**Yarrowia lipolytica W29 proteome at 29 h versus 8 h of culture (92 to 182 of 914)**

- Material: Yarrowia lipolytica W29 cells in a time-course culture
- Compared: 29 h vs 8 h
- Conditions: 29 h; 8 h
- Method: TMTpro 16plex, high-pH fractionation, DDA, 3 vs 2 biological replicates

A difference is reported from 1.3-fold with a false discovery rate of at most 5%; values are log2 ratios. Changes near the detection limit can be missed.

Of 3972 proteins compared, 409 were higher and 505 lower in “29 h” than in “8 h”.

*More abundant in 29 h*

| id | protein name | log2 ratio | replicates agreeing |
| --- | --- | --- | --- |
| YALI_ATCC20460_C000320.1 | Note:Similar to CPY1 Carboxypeptidase Y (Candida albicans) | +1.1 | 3/3 |
| YALI_ATCC20460_B008630.1 | Note:Similar to YBR241C Probable metabolite transport protein YBR241C (Saccharomyces cerevisiae (strain ATCC 204508 / S288c)) | +1.0 | 3/3 |
| GWT1 | Note:Similar to GWT1 GPI-anchored wall transfer protein 1 (Yarrowia lipolytica (strain CLIB 122 / E 150)) | +1.0 | 3/3 |
| YALI_ATCC20460_E002350.1 | Note:Protein of unknown function | +1.0 | 3/3 |
| YALI_ATCC20460_F008050.1 | Note:Similar to SPBC1347.09 Uncharacterized methyltransferase C1347.09 (Schizosaccharomyces pombe (strain 972 / ATCC 24843)) | +1.0 | 3/3 |
| YALI_ATCC20460_F002560.1 | Note:Similar to LAP3 Cysteine proteinase 1, mitochondrial (Saccharomyces cerevisiae (strain JAY291)) | +1.0 | 3/3 |
| YALI_ATCC20460_D001360.1 | Note:Similar to PHO2 Acid phosphatase (Yarrowia lipolytica (strain CLIB 122 / E 150)) | +1.0 | 3/3 |
| YALI_ATCC20460_C008640.1 | Note:Protein of unknown function | +1.0 | 3/3 |
| YALI_ATCC20460_B000230.1 | Note:Protein of unknown function | +1.0 | 3/3 |
| YALI_ATCC20460_F010200.1 | Note:Similar to CTR1 CUF1-dependent copper transporter 1 (Cryptococcus neoformans var. grubii serotype A (strain H99 / ATCC 208821 / CBS 10515 / FGSC 9487)) | +1.0 | 3/3 |
| YALI_ATCC20460_C003990.1 | Note:Similar to CRH1 Probable glycosidase CRH1 (Saccharomyces cerevisiae (strain ATCC 204508 / S288c)) | +1.0 | 3/3 |
| YALI_ATCC20460_C001310.1 |  | +1.0 | 3/3 |
| YALI_ATCC20460_F009490.1 | Note:Protein of unknown function | +1.0 | 3/3 |
| YALI_ATCC20460_F010260.1 | Note:Similar to rcf2 Respiratory supercomplex factor 2 homolog C1565.01 (Schizosaccharomyces pombe (strain 972 / ATCC 24843)) | +1.0 | 3/3 |
| YALI_ATCC20460_C004800.1 | Note:Protein of unknown function | +1.0 | 3/3 |
| YALI_ATCC20460_F009140.1 | Note:Similar to ZRT2 Zinc-regulated transporter 2 (Saccharomyces cerevisiae (strain ATCC 204508 / S288c)) | +1.0 | 3/3 |
| YALI_ATCC20460_D004190.1 | Note:Similar to PDC1 Pyruvate decarboxylase (Kluyveromyces lactis (strain ATCC 8585 / CBS 2359 / DSM 70799 / NBRC 1267 / NRRL Y-1140 / WM37)) | +1.0 | 3/3 |
| YALI_ATCC20460_F005100.1 | Note:Protein of unknown function | +1.0 | 3/3 |
| YALI_ATCC20460_E009730.1 | Note:Similar to SHR3 Secretory component protein SHR3 (Saccharomyces cerevisiae (strain ATCC 204508 / S288c)) | +1.0 | 3/3 |
| YALI_ATCC20460_E005040.1 | Note:Similar to GPI13 GPI ethanolamine phosphate transferase 3 (Eremothecium gossypii (strain ATCC 10895 / CBS 109.51 / FGSC 9923 / NRRL Y-1056)) | +1.0 | 3/3 |
| YALI_ATCC20460_D006660.1 | Note:Similar to pmp3 Plasma membrane proteolipid 3 (Schizosaccharomyces pombe (strain 972 / ATCC 24843)) | +1.0 | 3/3 |
| YALI_ATCC20460_D003090.1 | Note:Protein of unknown function | +1.0 | 3/3 |
| YALI_ATCC20460_D003130.1 | Note:Protein of unknown function | +1.0 | 3/3 |
| YALI_ATCC20460_D000170.1 | Note:Protein of unknown function | +1.0 | 3/3 |
| YALI_ATCC20460_C001670.1 | Note:Protein of unknown function | +1.0 | 3/3 |
| YALI_ATCC20460_D000340.1 | Note:Similar to dsc2 DSC E3 ubiquitin ligase complex subunit 2 (Schizosaccharomyces pombe (strain 972 / ATCC 24843)) | +1.0 | 3/3 |
| YALI_ATCC20460_E010600.1 | Note:Similar to YET3 Endoplasmic reticulum transmembrane protein 3 (Saccharomyces cerevisiae (strain ATCC 204508 / S288c)) | +1.0 | 3/3 |
| YALI_ATCC20460_C002820.1 | Note:Similar to SPAC144.05 Uncharacterized ATP-dependent helicase C144.05 (Schizosaccharomyces pombe (strain 972 / ATCC 24843)) | +0.9 | 3/3 |
| YALI_ATCC20460_C002060.1 | Note:Protein of unknown function | +0.9 | 3/3 |
| YALI_ATCC20460_D002410.1 | Note:Similar to GAS1 1,3-beta-glucanosyltransferase GAS1 (Saccharomyces cerevisiae (strain ATCC 204508 / S288c)) | +0.9 | 3/3 |
| SHE9 | Note:Similar to SHE9 Sensitive to high expression protein 9 homolog, mitochondrial (Yarrowia lipolytica (strain CLIB 122 / E 150)) | +0.9 | 3/3 |
| YALI_ATCC20460_E009850.1 | Note:Protein of unknown function | +0.9 | 3/3 |
| YALI_ATCC20460_C000680.1 | Note:Similar to KRE6 Beta-glucan synthesis-associated protein KRE6 (Saccharomyces cerevisiae (strain ATCC 204508 / S288c)) | +0.9 | 3/3 |
| YALI_ATCC20460_E010730.1 | Note:Similar to YDR338C Uncharacterized transporter YDR338C (Saccharomyces cerevisiae (strain ATCC 204508 / S288c)) | +0.9 | 3/3 |
| YALI_ATCC20460_C003770.1 | Note:Protein of unknown function | +0.9 | 3/3 |
| YALI_ATCC20460_F009600.1 | Note:Protein of unknown function | +0.9 | 3/3 |
| YALI_ATCC20460_B000680.1 | Note:Protein of unknown function | +0.9 | 3/3 |
| YALI_ATCC20460_A001110.1 | Note:Similar to syb1 Synaptobrevin homolog 1 (Schizosaccharomyces pombe (strain 972 / ATCC 24843)) | +0.9 | 3/3 |
| YALI_ATCC20460_F008200.1 | Note:Protein of unknown function | +0.9 | 3/3 |
| YALI_ATCC20460_E007030.1 | Note:Similar to DNF2 Phospholipid-transporting ATPase DNF2 (Saccharomyces cerevisiae (strain ATCC 204508 / S288c)) | +0.9 | 3/3 |
| YALI_ATCC20460_B001000.1 | Note:Similar to abcC ABC multidrug transporter C (Aspergillus fumigatus (strain ATCC MYA-4609 / CBS 101355 / FGSC A1100 / Af293)) | +0.9 | 3/3 |
| YALI_ATCC20460_F003960.1 | Note:Similar to rev1 DNA repair protein rev1 (Schizosaccharomyces pombe (strain 972 / ATCC 24843)) | +0.9 | 3/3 |
| YALI_ATCC20460_F010700.1 | Note:Protein of unknown function | +0.9 | 3/3 |
| YALI_ATCC20460_E002440.1 | Note:Similar to YALI0E05467g Probable thiopurine S-methyltransferase (Yarrowia lipolytica (strain CLIB 122 / E 150)) | +0.9 | 3/3 |
| YALI_ATCC20460_E007120.1 | Note:Similar to SUR2 Sphingolipid C4-hydroxylase SUR2 (Saccharomyces cerevisiae (strain ATCC 204508 / S288c)) | +0.9 | 3/3 |
| YALI_ATCC20460_E009440.1 | Note:Similar to SCO1 Protein SCO1, mitochondrial (Saccharomyces cerevisiae (strain ATCC 204508 / S288c)) | +0.9 | 3/3 |

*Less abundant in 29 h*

| id | protein name | log2 ratio | replicates agreeing |
| --- | --- | --- | --- |
| YALI_ATCC20460_B002960.1 | Note:Similar to 4CL1 4-coumarate-CoA ligase 1 (Narcissus pseudonarcissus) | -1.4 | 3/3 |
| YALI_ATCC20460_F010730.1 | Note:Similar to yfcG Disulfide-bond oxidoreductase YfcG (Escherichia coli (strain K12)) | -1.3 | 3/3 |
| YALI_ATCC20460_E007770.1 | Note:Similar to tesB Acyl-CoA thioesterase 2 (Escherichia coli O157:H7) | -1.3 | 3/3 |
| YALI_ATCC20460_D006910.1 | Note:Similar to fma1 Methionine aminopeptidase 1 (Schizosaccharomyces pombe (strain 972 / ATCC 24843)) | -1.3 | 3/3 |
| YALI_ATCC20460_C006960.1 | Note:Similar to AO-I Copper amine oxidase 1 (Aspergillus niger) | -1.3 | 3/3 |
| YALI_ATCC20460_E005600.1 | Note:Similar to YFR006W Uncharacterized peptidase YFR006W (Saccharomyces cerevisiae (strain ATCC 204508 / S288c)) | -1.3 | 3/3 |
| YALI_ATCC20460_F012840.1 | Note:Similar to CAT1 Peroxisomal catalase (Candida albicans (strain SC5314 / ATCC MYA-2876)) | -1.3 | 3/3 |
| POT1 | Note:Similar to POT1 3-ketoacyl-CoA thiolase, peroxisomal (Yarrowia lipolytica (strain CLIB 122 / E 150)) | -1.3 | 3/3 |
| YALI_ATCC20460_F001140.1 | Note:Similar to Hibadh 3-hydroxyisobutyrate dehydrogenase, mitochondrial (Drosophila melanogaster) | -1.3 | 3/3 |
| SCP2 | Note:Similar to SCP2 Fatty acid-binding protein (Yarrowia lipolytica (strain CLIB 122 / E 150)) | -1.3 | 3/3 |
| YALI_ATCC20460_B002130.1 | Note:Similar to APE4 Aspartyl aminopeptidase 4 (Saccharomyces cerevisiae (strain ATCC 204508 / S288c)) | -1.2 | 3/3 |
| YALI_ATCC20460_B002450.1 | Note:Similar to OYE2 NADPH dehydrogenase 2 (Saccharomyces cerevisiae (strain ATCC 204508 / S288c)) | -1.2 | 3/3 |
| YALI_ATCC20460_D000040.1 | Note:Similar to SCP2 Sterol carrier protein 2 (Fragment) (Gallus gallus) | -1.2 | 3/3 |
| YALI_ATCC20460_B008280.1 | Note:Similar to RPS19B Small ribosomal subunit protein eS19B (Saccharomyces cerevisiae (strain ATCC 204508 / S288c)) | -1.2 | 3/3 |
| YALI_ATCC20460_E005190.1 | Note:Similar to CCL7 Probable CoA ligase CCL7 (Humulus lupulus) | -1.2 | 3/3 |
| YALI_ATCC20460_B001490.1 | Note:Similar to MXR1 Peptide methionine sulfoxide reductase (Saccharomyces cerevisiae (strain ATCC 204508 / S288c)) | -1.2 | 3/3 |
| YALI_ATCC20460_B005890.1 | Note:Similar to CAALFM_C101010WA NADH dehydrogenase [ubiquinone] iron-sulfur protein 4, mitochondrial (Candida albicans (strain SC5314 / ATCC MYA-2876)) | -1.2 | 3/3 |
| YALI_ATCC20460_D004980.1 | Note:Protein of unknown function | -1.2 | 3/3 |
| YALI_ATCC20460_C004310.1 | Note:Similar to PGUG_00921 Trimethyllysine dioxygenase (Meyerozyma guilliermondii (strain ATCC 6260 / CBS 566 / DSM 6381 / JCM 1539 / NBRC 10279 / NRRL Y-324)) | -1.2 | 3/3 |
| YALI_ATCC20460_A000940.1 | Note:Similar to hyuC N-carbamoyl-L-amino-acid hydrolase (Rhizobium meliloti) | -1.2 | 3/3 |
| YALI_ATCC20460_F008860.1 | Note:Similar to PRD1 Saccharolysin (Saccharomyces cerevisiae (strain ATCC 204508 / S288c)) | -1.2 | 3/3 |
| YALI_ATCC20460_E006740.1 | Note:Similar to MET10 Sulfite reductase | -1.2 | 3/3 |
| YALI_ATCC20460_F003330.1 | Note:Similar to PRD1 Saccharolysin (Saccharomyces cerevisiae (strain ATCC 204508 / S288c)) | -1.2 | 3/3 |
| YALI_ATCC20460_C007410.1 | Note:Similar to nlhH Carboxylesterase NlhH (Mycobacterium tuberculosis (strain CDC 1551 / Oshkosh)) | -1.1 | 3/3 |
| YALI_ATCC20460_D000530.1 | Note:Similar to BAT1 Branched-chain-amino-acid aminotransferase, mitochondrial (Saccharomyces cerevisiae (strain ATCC 204508 / S288c)) | -1.1 | 3/3 |
| YALI_ATCC20460_B005020.1 | Note:Similar to RPP1B Large ribosomal subunit protein P1B (Candida albicans) | -1.1 | 3/3 |
| YALI_ATCC20460_D008620.1 | Note:Similar to cnsP Alpha-ketoglutarate-dependent dioxygenase cnsP (Penicillium expansum) | -1.1 | 3/3 |
| YALI_ATCC20460_E004740.1 | Note:Similar to tazF FAD-binding monooxygenase tazF (Aspergillus terreus (strain NIH 2624 / FGSC A1156)) | -1.1 | 3/3 |
| YALI_ATCC20460_C004200.1 | Note:Protein of unknown function | -1.1 | 3/3 |
| YALI_ATCC20460_E007500.1 | Note:Similar to gatA 4-aminobutyrate aminotransferase (Emericella nidulans (strain FGSC A4 / ATCC 38163 / CBS 112.46 / NRRL 194 / M139)) | -1.1 | 3/3 |
| HEM1 | Note:Similar to HEM1 5-aminolevulinate synthase, mitochondrial (Yarrowia lipolytica (strain CLIB 122 / E 150)) | -1.1 | 3/3 |
| YALI_ATCC20460_E008220.1 | Note:Similar to MIP11 MST50-interacting protein 11 (Pyricularia oryzae (strain 70-15 / ATCC MYA-4617 / FGSC 8958)) | -1.1 | 3/3 |
| YALI_ATCC20460_A003380.1 | Note:Similar to RPS7A Small ribosomal subunit protein eS7A (Saccharomyces cerevisiae (strain ATCC 204508 / S288c)) | -1.1 | 3/3 |
| YALI_ATCC20460_E000750.1 | Note:Similar to encD 2-oxoglutarate-Fe(II) type oxidoreductase (Aspergillus fumigatus (strain ATCC MYA-4609 / CBS 101355 / FGSC A1100 / Af293)) | -1.1 | 3/3 |
| GPD1 | Note:Similar to GPD1 Glycerol-3-phosphate dehydrogenase | -1.1 | 3/3 |
| YALI_ATCC20460_E008440.1 | Note:Similar to pdxT Pyridoxal 5'-phosphate synthase subunit PdxT (Pyrococcus furiosus (strain ATCC 43587 / DSM 3638 / JCM 8422 / Vc1)) | -1.1 | 3/3 |
| YALI_ATCC20460_B008310.1 | Note:Protein of unknown function | -1.1 | 3/3 |
| YALI_ATCC20460_E004310.1 | Note:Protein of unknown function | -1.1 | 3/3 |
| YALI_ATCC20460_F012260.1 | Note:Protein of unknown function | -1.1 | 3/3 |
| YALI_ATCC20460_F003990.1 | Note:Similar to swoH Nucleoside diphosphate kinase (Emericella nidulans (strain FGSC A4 / ATCC 38163 / CBS 112.46 / NRRL 194 / M139)) | -1.1 | 3/3 |
| YALI_ATCC20460_D006520.1 | Note:Similar to KYE1 Enoate reductase 1 (Kluyveromyces lactis (strain ATCC 8585 / CBS 2359 / DSM 70799 / NBRC 1267 / NRRL Y-1140 / WM37)) | -1.1 | 3/3 |
| YALI_ATCC20460_B003280.1 | Note:Similar to PACTB Acetyl-CoA acetyltransferase IB (Candida tropicalis) | -1.1 | 3/3 |
| YALI_ATCC20460_B009150.1 | Note:Similar to aciA Formate dehydrogenase (Emericella nidulans (strain FGSC A4 / ATCC 38163 / CBS 112.46 / NRRL 194 / M139)) | -1.1 | 3/3 |
| YALI_ATCC20460_F010710.1 | Note:Similar to RPL25 Large ribosomal subunit protein uL23 (Cyberlindnera jadinii) | -1.1 | 3/3 |
| YALI_ATCC20460_C005290.1 | Note:Similar to gar1 D-galacturonate reductase (Hypocrea jecorina) | -1.1 | 3/3 |